Title: Yamanaka factor induction in neural progenitors and the mouse embryonic cortex proteome

The four Yamanaka factors (Oct4, Sox2, Klf4 and c-Myc) can push differentiated cells back toward pluripotency. In this experiment they were induced during embryonic development in Nestin-expressing neural progenitors. Cortex from embryonic day 15.5 embryos was then compared with control cortex.

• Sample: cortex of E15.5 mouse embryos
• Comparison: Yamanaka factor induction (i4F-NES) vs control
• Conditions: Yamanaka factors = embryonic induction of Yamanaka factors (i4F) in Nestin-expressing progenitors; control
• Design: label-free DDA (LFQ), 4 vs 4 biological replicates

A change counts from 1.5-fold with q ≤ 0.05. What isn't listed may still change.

Of 5220 proteins compared, 69 were higher and 7 lower in “Yamanaka factors” than in “control”.

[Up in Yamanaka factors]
Tppp3: 290×, 4/4 agree; Ahnak: 58×, 4/4 agree; Crip1: 13×, 4/4 agree; Slc27a3: 11×, 3/3 agree; Lmna: 9.7×, 4/4 agree; Lamc1: 9.5×, 4/4 agree; Crabp2: 7.6×, 4/4 agree; S100a11: 7.3×, 4/4 agree; Tagln2: 4.8×, 4/4 agree; Plec: 4.6×, 4/4 agree; Anxa2: 4.4×, 4/4 agree; S100a13: 4.3×, 4/4 agree; Gusb: 4.2×, 4/4 agree; Anxa6: 3.5×, 4/4 agree; Lgals1: 3.3×, 4/4 agree; Pdlim1: 3.2×, 4/4 agree; Gm2a: 3.2×, 4/4 agree; Ybx3: 3.2×, 4/4 agree; Scd2/Scd3/Scd1: 3×, 4/4 agree; Hopx: 2.6×, 4/4 agree; Slc39a7: 2.6×, 4/4 agree.
Spc24: 2.5×, 4/4 agree; Mt3: 2.5×, 4/4 agree; Nat10: 2.3×, 4/4 agree; Gabarapl1: 2.2×, 4/4 agree; Plin3: 2.2×, 4/4 agree; Lima1: 2.2×, 4/4 agree; Ppic: 2.1×, 4/4 agree; Serpinb6: 2.1×, 4/4 agree; Tpd52: 2.1×, 4/4 agree; Micu1: 2.1×, 4/4 agree; Cd2ap: 2.1×, 4/4 agree; Ube2c: 2×, 4/4 agree; Anxa3: 1.9×, 4/4 agree; Epb41l2: 1.9×, 4/4 agree; Crlf3: 1.9×, 4/4 agree; Aida: 1.9×, 4/4 agree; Mfge8: 1.9×, 4/4 agree; Hbb-y: 1.8×, 4/4 agree; Asns: 1.8×, 4/4 agree; Mthfd1l: 1.8×, 4/4 agree; Sar1b: 1.8×, 4/4 agree.
Psph: 1.8×, 4/4 agree; Tpm1: 1.8×, 4/4 agree; Rrm2: 1.8×, 4/4 agree; Colgalt1: 1.8×, 4/4 agree; Mrps12: 1.7×, 4/4 agree; Bag2: 1.7×, 4/4 agree; Atp1a2: 1.7×, 4/4 agree; Iqgap1: 1.7×, 4/4 agree; Hbb-bh1: 1.7×, 4/4 agree; Fau: 1.7×, 4/4 agree; Acaa2: 1.6×, 4/4 agree; Mrps18b: 1.6×, 4/4 agree; Ssrp1: 1.6×, 4/4 agree; Spart: 1.6×, 4/4 agree; Igbp1: 1.6×, 4/4 agree; Phf23: 1.6×, 4/4 agree; Hbz: 1.6×, 4/4 agree; Rcn1: 1.6×, 4/4 agree; Myh9: 1.5×, 4/4 agree; Impdh2: 1.5×, 4/4 agree; Obsl1: 1.5×, 4/4 agree.
Tln1: 1.5×, 4/4 agree; Pde1b: 1.5×, 4/4 agree.

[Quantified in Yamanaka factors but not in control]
S100a6: 4/4 replicates; Padi4: 4/4 replicates; Arap1: 4/4 replicates; Atp2a3: 4/4 replicates.

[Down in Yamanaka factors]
Nefm: 3.8×, 4/4 agree; Neo1: 3.7×, 4/4 agree; Fat4: 2.3×, 4/4 agree; Dlg2: 2.1×, 4/4 agree; Calb2: 1.9×, 4/4 agree; Ina: 1.9×, 4/4 agree; Cdh13: 1.5×, 4/4 agree.

The proteins that rise are mostly ones typical of non-neural or less differentiated cells: AHNAK, lamin A/C, laminin gamma-1, annexins A2 and A6, several S100 proteins, galectin-1 and plectin. Neuronal cytoskeletal and identity proteins fall, among them neurofilament medium, alpha-internexin and calretinin. Meningeal or vascular cells could contribute to some of the increases, so not all of the change need arise within neural cells.